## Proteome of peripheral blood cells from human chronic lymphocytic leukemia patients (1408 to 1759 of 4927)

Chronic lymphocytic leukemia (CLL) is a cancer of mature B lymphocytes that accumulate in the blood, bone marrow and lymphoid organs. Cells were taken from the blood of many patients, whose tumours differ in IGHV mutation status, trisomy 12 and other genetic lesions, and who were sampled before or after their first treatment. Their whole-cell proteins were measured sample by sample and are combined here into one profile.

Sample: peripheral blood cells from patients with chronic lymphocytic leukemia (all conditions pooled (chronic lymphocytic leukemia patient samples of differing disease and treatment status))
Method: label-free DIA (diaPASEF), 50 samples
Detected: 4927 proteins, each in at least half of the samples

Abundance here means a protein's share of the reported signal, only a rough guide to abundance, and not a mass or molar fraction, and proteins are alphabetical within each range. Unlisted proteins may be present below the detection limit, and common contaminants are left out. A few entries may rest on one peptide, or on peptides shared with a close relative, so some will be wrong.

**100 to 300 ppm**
ATP-binding cassette sub-family C member 12 (ABCC12); Beta-centractin (ACTR1B); Adenylosuccinate synthetase isozyme 2 (ADSS2); Adenosylhomocysteinase 3 (AHCYL2); AP-2 complex subunit alpha-1 (AP2A1); AP-2 complex subunit beta (AP2B1); DNA dC->dU-editing enzyme APOBEC-3C (APOBEC3C); MICOS complex subunit MIC27 (APOOL); Arf-GAP with Rho-GAP domain, ANK repeat and PH domain-containing protein 1 (ARAP1); ADP-ribosylation factor 4 (ARF4); Rho GTPase-activating protein 9 (ARHGAP9); 2-oxoisovalerate dehydrogenase subunit beta, mitochondrial (BCKDHB).
B-cell CLL/lymphoma 7 protein family member C (BCL7C); Flavin reductase (NADPH) (BLVRB); Cysteine--tRNA ligase, cytoplasmic (CARS1); Carbonyl reductase [NADPH] 3 (CBR3); Chromobox protein homolog 5 (CBX5); Copper chaperone for superoxide dismutase (CCS); Histone H3-like centromeric protein A (CENPA); MICOS complex subunit MIC19 (CHCHD3); Chloride intracellular channel protein 4 (CLIC4); Clathrin interactor 1 (CLINT1); ATP-dependent Clp protease proteolytic subunit, mitochondrial (CLPP); 2',3'-cyclic-nucleotide 3'-phosphodiesterase (CNP).
Bifunctional coenzyme A synthase (COASY); Coronin-1B (CORO1B); Cysteine and glycine-rich protein 1 (CSRP1); Cathepsin B (CTSB); Cullin-3 (CUL3); Cytochrome b-245 light chain (CYBA); Dehydrogenase/reductase SDR family member 4 (DHRS4); H/ACA ribonucleoprotein complex subunit DKC1 (DKC1); DnaJ homolog subfamily A member 1 (DNAJA1); DnaJ homolog subfamily B member 11 (DNAJB11); DnaJ homolog subfamily C member 9 (DNAJC9); Developmentally-regulated GTP-binding protein 1 (DRG1).
Ribosomal RNA small subunit methyltransferase NEP1 (EMG1); Echinoderm microtubule-associated protein-like 2 (EML2); Alpha-endosulfine (ENSA); Exosome complex component RRP40 (EXOSC3); Exosome complex component MTR3 (EXOSC6); Protein FAM107B (FAM107B); Constitutive coactivator of PPAR-gamma-like protein 1 (FAM120A); Protein FRG1 (FRG1); Far upstream element-binding protein 3 (FUBP3); Gasdermin-D (GSDMD); GTP-binding protein 4 (GTPBP4); HIG1 domain family member 1A, mitochondrial (HIGD1A).
HLA class II histocompatibility antigen, DO alpha chain (HLA-DOA); HLA class II histocompatibility antigen, DO beta chain (HLA-DOB); Serine protease HTRA2, mitochondrial (HTRA2); Protein Red (IK); Interferon regulatory factor 9 (IRF9); EKC/KEOPS complex subunit LAGE3 (LAGE3); Tyrosine-protein kinase Lck (LCK); Mitochondrial proton/calcium exchanger protein (LETM1); Acyl-protein thioesterase 2 (LYPLA2); MARCKS-related protein (MARCKSL1); MORC family CW-type zinc finger protein 3 (MORC3); Interferon-induced GTP-binding protein Mx2 (MX2).
NADH dehydrogenase [ubiquinone] 1 alpha subcomplex subunit 8 (NDUFA8); Negative elongation factor A (NELFA); Nuclear factor NF-kappa-B p105 subunit (NFKB1); Deaminated glutathione amidase (NIT1); 5'-nucleotidase domain-containing protein 1 (NT5DC1); Cancer-related nucleoside-triphosphatase (NTPCR); Nuclear pore complex protein Nup155 (NUP155); tRNA N6-adenosine threonylcarbamoyltransferase (OSGEP); Choline-phosphate cytidylyltransferase A (PCYT1A); 2',5'-phosphodiesterase 12 (PDE12); Xaa-Pro dipeptidase (PEPD); Prefoldin subunit 1 (PFDN1).
Phosphoinositide 3-kinase regulatory subunit 4 (PIK3R4); Peptidyl-prolyl cis-trans isomerase NIMA-interacting 4 (PIN4); Phosphatidylinositol 5-phosphate 4-kinase type-2 alpha (PIP4K2A); Pleckstrin (PLEK); Mitochondrial-processing peptidase subunit alpha (PMPCA); Protein O-glucosyltransferase 1 (POGLUT1); Inorganic pyrophosphatase (PPA1); Inorganic pyrophosphatase 2, mitochondrial (PPA2); Platelet basic protein (PPBP); Serine/threonine-protein phosphatase 6 catalytic subunit (PPP6C); cAMP-dependent protein kinase catalytic subunit alpha (PRKACA); Pre-mRNA-splicing factor 38A (PRPF38A).
Pre-mRNA-processing factor 40 homolog A (PRPF40A); Proteasome subunit alpha type-5 (PSMA5); 26S proteasome non-ATPase regulatory subunit 7 (PSMD7); Transcriptional activator protein Pur-alpha (PURA); Ran GTPase-activating protein 1 (RANGAP1); RNA-binding protein 25 (RBM25); Replication factor C subunit 4 (RFC4); RUN and FYVE domain-containing protein 1 (RUFY1); Protein S100-A11 (S100A11); Serine--tRNA ligase, mitochondrial (SARS2); U4/U6.U5 tri-snRNP-associated protein 1 (SART1); Secretory carrier-associated membrane protein 2 (SCAMP2).
Splicing factor 3B subunit 5 (SF3B5); Small glutamine-rich tetratricopeptide repeat-containing protein alpha (SGTA); Endophilin-B1 (SH3GLB1); Endophilin-B2 (SH3GLB2); SWI/SNF-related matrix-associated actin-dependent regulator of chromatin subfamily A member 2 (SMARCA2); SWI/SNF complex subunit SMARCC2 (SMARCC2); SWI/SNF-related matrix-associated actin-dependent regulator of chromatin subfamily D member 2 (SMARCD2); SWI/SNF-related matrix-associated actin-dependent regulator of chromatin subfamily E member 1 (SMARCE1); Synaptosomal-associated protein 23 (SNAP23); SNW domain-containing protein 1 (SNW1); Sorting nexin-18 (SNX18); Sorbitol dehydrogenase (SORD).
Sp110 nuclear body protein (SP110); SPRY domain-containing protein 4 (SPRYD4); Signal recognition particle subunit SRP68 (SRP68); Serine/arginine repetitive matrix protein 1 (SRRM1); Stimulator of interferon genes protein (STING1); Serine-threonine kinase receptor-associated protein (STRAP); Inactive C-alpha-formylglycine-generating enzyme 2 (SUMF2); Serine/threonine-protein kinase TAO3 (TAOK3); Tubulin-specific chaperone A (TBCA); Telomeric repeat-binding factor 2 (TERF2); Transmembrane protein 205 (TMEM205); E3 ubiquitin-protein ligase TRIM22 (TRIM22).
Telomerase RNA component interacting RNase (TRIR); Thioredoxin domain-containing protein 9 (TXNDC9); NEDD8-activating enzyme E1 catalytic subunit (UBA3); E3 ubiquitin-protein ligase UBR4 (UBR4); Ubiquitin recognition factor in ER-associated degradation protein 1 (UFD1); Uroporphyrinogen decarboxylase (UROD); Vitamin K epoxide reductase complex subunit 1 (VKORC1); Y-box-binding protein 3 (YBX3); YLP motif-containing protein 1 (YLPM1).

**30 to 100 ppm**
Aladin (AAAS); ATP-binding cassette sub-family E member 1 (ABCE1); Short/branched chain specific acyl-CoA dehydrogenase, mitochondrial (ACADSB); Arf-GAP with coiled-coil, ANK repeat and PH domain-containing protein 2 (ACAP2); Acetyl-CoA acetyltransferase, cytosolic (ACAT2); Cytoplasmic aconitate hydratase (ACO1); Acyl-coenzyme A thioesterase 13 (ACOT13); Fatty acid CoA ligase Acsl3 (ACSL3); Arf-GAP domain and FG repeat-containing protein 1 (AGFG1); Acylglycerol kinase, mitochondrial (AGK); Glycogen debranching enzyme (AGL); Protein argonaute-1 (AGO1); Delta-aminolevulinic acid dehydratase (ALAD); Rho guanine nucleotide exchange factor 18 (ARHGEF18); Atlastin-3 (ATL3); Endoplasmic reticulum transmembrane helix translocase (ATP13A1); Ataxin-2-like protein (ATXN2L); BRISC and BRCA1-A complex member 1 (BABAM1); Apoptosis regulator Bcl-2 (BCL2); B-cell CLL/lymphoma 7 protein family member B (BCL7B); Bromodomain-containing protein 4 (BRD4); BRI3-binding protein (BRI3BP); Protein BRICK1 (BRK1); BRO1 domain-containing protein BROX (BROX); Transcription factor BTF3 homolog 4 (BTF3L4); Protein BUD31 homolog (BUD31).
Uncharacterized protein C11orf98 (C11orf98); UPF0598 protein C8orf82 (C8orf82); Caldesmon (CALD1); Calumenin (CALU); Calcium-regulated heat-stable protein 1 (CARHSP1); Caspase-1 (CASP1); Caspase-3 (CASP3); Coiled-coil domain-containing protein 50 (CCDC50); Coiled-coil domain-containing protein 6 (CCDC6); C-C chemokine receptor type 7 (CCR7); CD2-associated protein (CD2AP); Pre-mRNA-processing factor 17 (CDC40); CDK5 regulatory subunit-associated protein 3 (CDK5RAP3); CDKN2A-interacting protein (CDKN2AIP); Protein cholesin (CHLSN); Charged multivesicular body protein 4a (CHMP4A); Calcium and integrin-binding family member 4 (CIB4); Methylosome subunit pICln (CLNS1A); CCR4-NOT transcription complex subunit 1 (CNOT1); Cytochrome c oxidase assembly factor 6 homolog (COA6); Cleavage and polyadenylation specificity factor subunit 1 (CPSF1); Cleavage stimulation factor subunit 2 (CSTF2); Cleavage stimulation factor subunit 3 (CSTF3); Beta-catenin-like protein 1 (CTNNBL1); Cytochrome b-245 chaperone 1 (CYBC1); Dynactin subunit 1 (DCTN1).
Putative hydrolase DDAH2 (DDAH2); Probable ATP-dependent RNA helicase DDX49 (DDX49); Deoxyguanosine kinase, mitochondrial (DGUOK); Dehydrogenase/reductase SDR family member 7 (DHRS7); Zinc finger protein ubi-d4 (DPF2); Dipeptidyl peptidase 2 (DPP7); Dr1-associated corepressor (DRAP1); Thymidylate kinase (DTYMK); Enhancer of mRNA-decapping protein 4 (EDC4); EH domain-containing protein 4 (EHD4); Eukaryotic translation initiation factor 1b (EIF1B); Eukaryotic translation initiation factor 3 subunit J (EIF3J); Eukaryotic translation initiation factor 5 (EIF5); Eukaryotic translation initiation factor 5B (EIF5B); ELAV-like protein 2 (ELAVL2); Elongin-C (ELOC); Gamma-enolase (ENO2); Enolase-phosphatase E1 (ENOPH1); Epiplakin (EPPK1); Epidermal growth factor receptor substrate 15 (EPS15); Epidermal growth factor receptor substrate 15-like 1 (EPS15L1); ERO1-like protein alpha (ERO1A); Endoplasmic reticulum resident protein 44 (ERP44); Electron transfer flavoprotein-ubiquinone oxidoreductase, mitochondrial (ETFDH); Exosome complex component RRP4 (EXOSC2); NADPH:adrenodoxin oxidoreductase, mitochondrial (FDXR).
FYVE, RhoGEF and PH domain-containing protein 3 (FGD3); Peptidyl-prolyl cis-trans isomerase FKBP8 (FKBP8); FLYWCH family member 2 (FLYWCH2); GA-binding protein subunit beta-1 (GABPB1); Transcriptional repressor p66-alpha (GATAD2A); GTP cyclohydrolase 1 feedback regulatory protein (GCHFR); Gamma-glutamylcyclotransferase (GGCT); ARF GTPase-activating protein GIT1 (GIT1); Golgi-associated plant pathogenesis-related protein 1 (GLIPR2); Glutaredoxin-3 (GLRX3); Guanine nucleotide-binding protein G(s) subunit alpha isoforms short (GNAS); Guanine nucleotide-binding protein G(I)/G(S)/G(O) subunit gamma-7 (GNG7); Eukaryotic peptide chain release factor GTP-binding subunit ERF3A (GSPT1); Glutathione synthetase (GSS); Granzyme A (GZMA); Haloacid dehalogenase-like hydrolase domain-containing protein 2 (HDHD2); Hepatocyte growth factor-regulated tyrosine kinase substrate (HGS); Heme oxygenase 1 (HMOX1); Iron-sulfur cluster assembly factor IBA57, mitochondrial (IBA57); Isocitrate dehydrogenase [NAD] subunit beta, mitochondrial (IDH3B); Inosine triphosphate pyrophosphatase (ITPA); Inositol 1,4,5-trisphosphate-gated calcium channel ITPR1 (ITPR1); Inositol 1,4,5-trisphosphate-gated calcium channel ITPR2 (ITPR2); Protein IWS1 homolog (IWS1); Jupiter microtubule associated homolog 2 (JPT2); Kinesin-like protein KIF2A (KIF2A).
KRR1 small subunit processome component homolog (KRR1); Ragulator complex protein LAMTOR1 (LAMTOR1); La-related protein 7 (LARP7); Protein LBH (LBH); Lamin tail domain-containing protein 2 (LMNTD2); Lipoma-preferred partner (LPP); Lipopolysaccharide-responsive and beige-like anchor protein (LRBA); Microtubule-associated protein 1S (MAP1S); Dual specificity mitogen-activated protein kinase kinase 3 (MAP2K3); Magnesium-dependent phosphatase 1 (MDP1); Myocyte-specific enhancer factor 2C (MEF2C); Microfibrillar-associated protein 1 (MFAP1); DNA-3-methyladenine glycosylase (MPG); Mannose-6-phosphate isomerase (MPI); Mitochondrial inner membrane protein Mpv17 (MPV17); Large ribosomal subunit protein mL38 (MRPL38); Large ribosomal subunit protein mL62 (MRPL58); Myeloid-derived growth factor (MYDGF); MYG1 exonuclease (MYG1); Nicotinate phosphoribosyltransferase (NAPRT); Asparagine--tRNA ligase, cytoplasmic (NARS1); Nuclear cap-binding protein subunit 2 (NCBP2); NADH dehydrogenase [ubiquinone] 1 alpha subcomplex assembly factor 2 (NDUFAF2); NADH dehydrogenase [ubiquinone] 1 beta subcomplex subunit 3 (NDUFB3); NADH dehydrogenase [ubiquinone] 1 beta subcomplex subunit 7 (NDUFB7); NADH dehydrogenase [ubiquinone] 1 beta subcomplex subunit 8, mitochondrial (NDUFB8).
NADH dehydrogenase [ubiquinone] iron-sulfur protein 5 (NDUFS5); NADH dehydrogenase [ubiquinone] iron-sulfur protein 6, mitochondrial (NDUFS6); Nucleolar and coiled-body phosphoprotein 1 (NOLC1); 28S rRNA (cytosine-C(5))-methyltransferase (NSUN5); Cytosolic Fe-S cluster assembly factor NUBP2 (NUBP2); Tudor-interacting repair regulator protein (NUDT16L1); Nuclear pore complex protein Nup107 (NUP107); Nucleoporin Nup37 (NUP37); Nuclear pore complex protein Nup98-Nup96 (NUP98); 2'-5'-oligoadenylate synthase 2 (OAS2); Dynamin-like GTPase OPA1, mitochondrial (OPA1); Osteoclast-stimulating factor 1 (OSTF1); Protein kinase C and casein kinase substrate in neurons protein 2 (PACSIN2); Platelet-activating factor acetylhydrolase IB subunit alpha1 (PAFAH1B3); Gamma-parvin (PARVG); Protein PBDC1 (PBDC1); Poly(rC)-binding protein 3 (PCBP3); Pyridoxal kinase (PDXK); Peflin (PEF1); Prefoldin subunit 6 (PFDN6); Phospholipase A-2-activating protein (PLAA); Peptidyl-prolyl cis-trans isomerase F, mitochondrial (PPIF); Peptidyl-prolyl cis-trans isomerase G (PPIG); Peptidyl-prolyl cis-trans isomerase H (PPIH); Phostensin (PPP1R18); Nuclear inhibitor of protein phosphatase 1 (PPP1R8).
Serine/threonine-protein phosphatase 2A 55 kDa regulatory subunit B alpha isoform (PPP2R2A); 5'-AMP-activated protein kinase catalytic subunit alpha-1 (PRKAA1); cAMP-dependent protein kinase type I-alpha regulatory subunit (PRKAR1A); cAMP-dependent protein kinase type II-alpha regulatory subunit (PRKAR2A); Protein kinase C delta type (PRKCD); Protein arginine N-methyltransferase 5 (PRMT5); U4/U6 small nuclear ribonucleoprotein Prp4 (PRPF4); 26S proteasome non-ATPase regulatory subunit 14 (PSMD14); Parathymosin (PTMS); Putative peptidyl-tRNA hydrolase PTRHD1 (PTRHD1); Glycogen phosphorylase, muscle form (PYGM); Queuosine 5'-phosphate N-glycosylase/hydrolase (QNG1); Queuine tRNA-ribosyltransferase catalytic subunit 1 (QTRT1); Ras-related protein Rab-10 (RAB10); Ras-related protein Rab-18 (RAB18); Ras-related protein Rab-4B (RAB4B); Ras-related protein Rab-6A (RAB6A); Guanine nucleotide exchange factor MSS4 (RABIF); Ras-specific guanine nucleotide-releasing factor RalGPS2 (RALGPS2); Ran-binding protein 3 (RANBP3); RAS protein activator like-3 (RASAL3); RNA-binding protein 10 (RBM10); Pre-mRNA-splicing factor RBM22 (RBM22); Replication factor C subunit 3 (RFC3); Antiviral innate immune response receptor RIG-I (RIGI); Regulator of microtubule dynamics protein 1 (RMDN1).
Ribonuclease K6 (RNASE6); Large ribosomal subunit protein eL34 (RPL34); Ribosome-binding protein 1 (RRBP1); Protein S100-A9 (S100A9); Sec1 family domain-containing protein 1 (SCFD1); Secernin-1 (SCRN1); Translocation protein SEC62 (SEC62); Selenoprotein F (SELENOF); Mothers against decapentaplegic homolog 2 (SMAD2); Sorting nexin-3 (SNX3); Signal recognition particle receptor subunit beta (SRPRB); Serine/arginine-rich splicing factor 5 (SRSF5); Small ubiquitin-related modifier 1 (SUMO1); TATA-binding protein-associated factor 2N (TAF15); TBC1 domain family member 17 (TBC1D17); Transducin beta-like protein 3 (TBL3); THO complex subunit 2 (THOC2); Mitochondrial import inner membrane translocase subunit Tim22 (TIMM22); Mitochondrial import inner membrane translocase subunit TIM44 (TIMM44); Transmembrane 9 superfamily member 2 (TM9SF2); Transmembrane emp24 domain-containing protein 2 (TMED2); TP53-binding protein 1 (TP53BP1); Tripeptidyl-peptidase 2 (TPP2); Translin-associated protein X (TSNAX); Tubulin beta-6 chain (TUBB6); Splicing factor U2AF 35 kDa subunit (U2AF1).
Ubiquitin-associated protein 2-like (UBAP2L); UBX domain-containing protein 1 (UBXN1); Cytochrome b-c1 complex subunit 6, mitochondrial (UQCRH); Vesicle-associated membrane protein-associated protein B/C (VAPB); Proto-oncogene vav (VAV1); Guanine nucleotide exchange factor VAV2 (VAV2); Prefoldin subunit 3 (VBP1); Actin-binding protein WASF2 (WASF2); WD repeat-containing protein 18 (WDR18); WD repeat-containing protein 81 (WDR81); WD repeat-containing protein 91 (WDR91); Tyrosine-protein kinase ZAP-70 (ZAP70); Zinc finger C3HC-type protein 1 (ZC3HC1); Zinc finger protein 428 (ZNF428); Zinc finger Ran-binding domain-containing protein 2 (ZRANB2).